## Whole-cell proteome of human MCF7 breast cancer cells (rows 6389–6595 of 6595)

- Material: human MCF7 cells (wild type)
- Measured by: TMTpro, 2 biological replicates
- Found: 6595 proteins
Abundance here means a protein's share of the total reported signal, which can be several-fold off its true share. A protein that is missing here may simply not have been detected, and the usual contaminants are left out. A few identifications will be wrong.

6389. KIAA1210 | 3.6 ppm
6390. KLHL25 | 3.6 ppm
6391. SH2B1 | 3.6 ppm
6392. FAM32A | 3.6 ppm
6393. EIF5A2 | 3.6 ppm
6394. OBI1 | 3.6 ppm
6395. SETMAR | 3.6 ppm
6396. UGCG | 3.6 ppm
6397. POLR3K | 3.6 ppm
6398. SREBF1 | 3.5 ppm
6399. AGAP2 | 3.5 ppm
6400. DCBLD1 | 3.5 ppm
6401. GPN3 | 3.5 ppm
6402. HEATR5A | 3.5 ppm
6403. TMUB1 | 3.5 ppm
6404. TECPR1 | 3.4 ppm
6405. RNF7 | 3.4 ppm
6406. SFT2D2 | 3.4 ppm
6407. R3HDM4 | 3.4 ppm
6408. BOLA3 | 3.4 ppm
6409. AKAP5 | 3.4 ppm
6410. CHST12 | 3.4 ppm
6411. CTIF | 3.4 ppm
6412. XXYLT1 | 3.3 ppm
6413. GABPB1 | 3.3 ppm
6414. PGM5 | 3.3 ppm
6415. PASK | 3.3 ppm
6416. IPO13 | 3.3 ppm
6417. CEP350 | 3.3 ppm
6418. D2HGDH | 3.3 ppm
6419. HLCS | 3.3 ppm
6420. CCDC117 | 3.3 ppm
6421. LRCH3 | 3.3 ppm
6422. PDCL | 3.2 ppm
6423. RLIM | 3.2 ppm
6424. SIK3 | 3.2 ppm
6425. CHDH | 3.2 ppm
6426. CEP44 | 3.2 ppm
6427. CERS5 | 3.2 ppm
6428. LZTR1 | 3.2 ppm
6429. TMEM120B | 3.2 ppm
6430. OTUD5 | 3.2 ppm
6431. DCP2 | 3.2 ppm
6432. KBTBD6 | 3.2 ppm
6433. SLC52A2 | 3.2 ppm
6434. KSR1 | 3.2 ppm
6435. MEX3D | 3.2 ppm
6436. PLEKHA4 | 3.1 ppm
6437. SGMS1 | 3.1 ppm
6438. RAPGEF2 | 3.1 ppm
6439. MYADM | 3.1 ppm
6440. KCTD17 | 3.1 ppm
6441. C18orf32 | 3.1 ppm
6442. KHK | 3.1 ppm
6443. PSTPIP2 | 3.1 ppm
6444. EPC2 | 3.1 ppm
6445. RHBDF1 | 3 ppm
6446. LIAS | 3 ppm
6447. METTL18 | 3 ppm
6448. TTC9 | 3 ppm
6449. TMEM181 | 3 ppm
6450. ARHGAP39 | 3 ppm
6451. TUT4 | 3 ppm
6452. TRIM65 | 3 ppm
6453. CEP290 | 3 ppm
6454. RELL1 | 3 ppm
6455. ABCC3 | 2.9 ppm
6456. GMPR | 2.9 ppm
6457. TCF7L2 | 2.9 ppm
6458. RNPC3 | 2.9 ppm
6459. SLC9A6 | 2.9 ppm
6460. SECISBP2L | 2.9 ppm
6461. TPRN | 2.9 ppm
6462. OSCP1 | 2.8 ppm
6463. INSR | 2.8 ppm
6464. BMPR1A | 2.8 ppm
6465. NDFIP1 | 2.8 ppm
6466. SELENOF | 2.8 ppm
6467. USP54 | 2.8 ppm
6468. MPDZ | 2.8 ppm
6469. CHCHD6 | 2.7 ppm
6470. SLC35E1 | 2.7 ppm
6471. ST13 | 2.7 ppm
6472. TMEM64 | 2.7 ppm
6473. B4GALT3 | 2.7 ppm
6474. GALNT12 | 2.7 ppm
6475. RNF167 | 2.7 ppm
6476. MAD2L1BP | 2.7 ppm
6477. SMAD3 | 2.6 ppm
6478. ARSA | 2.6 ppm
6479. FRK | 2.6 ppm
6480. RAB11FIP2 | 2.6 ppm
6481. STARD3NL | 2.6 ppm
6482. HJURP | 2.6 ppm
6483. METTL8 | 2.6 ppm
6484. ARHGAP21 | 2.6 ppm
6485. MAP7D3 | 2.5 ppm
6486. DGKZ | 2.5 ppm
6487. CPM | 2.5 ppm
6488. RAB28 | 2.5 ppm
6489. OGFOD3 | 2.5 ppm
6490. TIMM10B | 2.5 ppm
6491. MED30 | 2.5 ppm
6492. TPK1 | 2.4 ppm
6493. PPM1E | 2.4 ppm
6494. RAMAC | 2.4 ppm
6495. MTNAP1 | 2.4 ppm
6496. NOL4L | 2.4 ppm
6497. C9orf40 | 2.4 ppm
6498. HSP90AB2P | 2.4 ppm
6499. HPS1 | 2.4 ppm
6500. MINDY1 | 2.3 ppm
6501. DNAJC15 | 2.3 ppm
6502. ZBTB20 | 2.3 ppm
6503. MDM4 | 2.3 ppm
6504. STARD13 | 2.3 ppm
6505. GPRC5C | 2.3 ppm
6506. VRK3 | 2.2 ppm
6507. TRIM11 | 2.2 ppm
6508. TPGS1 | 2.2 ppm
6509. TK2 | 2.2 ppm
6510. ATG14 | 2.2 ppm
6511. MIGA1 | 2.2 ppm
6512. DAB2IP | 2.2 ppm
6513. TUFT1 | 2.1 ppm
6514. AGFG2 | 2.1 ppm
6515. TSC22D4 | 2.1 ppm
6516. ACD | 2.1 ppm
6517. NFKBIL1 | 2.1 ppm
6518. CLASRP | 2.1 ppm
6519. RASA3 | 2.1 ppm
6520. ELOVL6 | 2.1 ppm
6521. FIGNL1 | 2 ppm
6522. ABTB1 | 2 ppm
6523. RAB4B | 2 ppm
6524. ERN1 | 2 ppm
6525. ATG101 | 2 ppm
6526. RPL36AL | 2 ppm
6527. KCMF1 | 1.9 ppm
6528. ABCB1 | 1.9 ppm
6529. TNKS | 1.9 ppm
6530. NRM | 1.9 ppm
6531. CCDC85C | 1.8 ppm
6532. SKA2 | 1.8 ppm
6533. NDUFAF6 | 1.8 ppm
6534. GATC | 1.8 ppm
6535. TSC22D2 | 1.8 ppm
6536. TTC28 | 1.8 ppm
6537. TEAD3 | 1.8 ppm
6538. CEP192 | 1.8 ppm
6539. DMD | 1.7 ppm
6540. PLD1 | 1.7 ppm
6541. MYL6B | 1.7 ppm
6542. GK5 | 1.7 ppm
6543. RGP1 | 1.7 ppm
6544. KCNH1 | 1.7 ppm
6545. GPRASP2 | 1.7 ppm
6546. SUCO | 1.7 ppm
6547. CARD10 | 1.7 ppm
6548. RAP1GAP2 | 1.7 ppm
6549. PLPP3 | 1.6 ppm
6550. STX2 | 1.6 ppm
6551. ICOSLG | 1.6 ppm
6552. CSRP3 | 1.6 ppm
6553. DGKD | 1.6 ppm
6554. MAPK7 | 1.6 ppm
6555. NFIB | 1.6 ppm
6556. MTMR9 | 1.5 ppm
6557. ATRNL1 | 1.5 ppm
6558. PRXL2B | 1.5 ppm
6559. KAT2A | 1.5 ppm
6560. NDUFB8 | 1.5 ppm
6561. MRM2 | 1.5 ppm
6562. ELOVL5 | 1.5 ppm
6563. CCDC85B | 1.5 ppm
6564. MOB3A | 1.4 ppm
6565. CCNL1 | 1.4 ppm
6566. ANKRD11 | 1.4 ppm
6567. ZNF740 | 1.4 ppm
6568. CRCP | 1.3 ppm
6569. C2CD4C | 1.3 ppm
6570. MAX | 1.3 ppm
6571. PRDM15 | 1.3 ppm
6572. WDR45 | 1.3 ppm
6573. PRR14L | 1.3 ppm
6574. FGFR1OP2 | 1.2 ppm
6575. ZC3H6 | 1.2 ppm
6576. MYO16 | 1.2 ppm
6577. TNRC6A | 1.2 ppm
6578. IL6ST | 1.2 ppm
6579. SNX29 | 1.1 ppm
6580. LCOR | 1.1 ppm
6581. MND1 | 1 ppm
6582. STK25 | 1 ppm
6583. MBP | 1 ppm
6584. FCHSD1 | 0.98 ppm
6585. EVI5L | 0.93 ppm
6586. TBC1D22B | 0.89 ppm
6587. CDAN1 | 0.89 ppm
6588. MALSU1 | 0.84 ppm
6589. DERPC | 0.73 ppm
6590. SOX9 | 0.73 ppm
6591. PRMT7 | 0.71 ppm
6592. NRBF2 | 0.66 ppm
6593. NUTM2B | 0.65 ppm
6594. MALRD1 | 0.57 ppm
6595. DGAT1 | 0.54 ppm